**Eukaryotic translation initiation factor 3 subunit F (APZ42_016582), Daphnia magna**

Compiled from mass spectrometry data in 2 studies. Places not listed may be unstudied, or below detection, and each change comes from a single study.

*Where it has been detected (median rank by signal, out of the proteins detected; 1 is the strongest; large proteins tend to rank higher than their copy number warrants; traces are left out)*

- gut  no. 750 of 5000 (1 study)
- whole body  no. 760 of 4400 (1 study)
- whole organism  no. 670 of 2300 (1 study)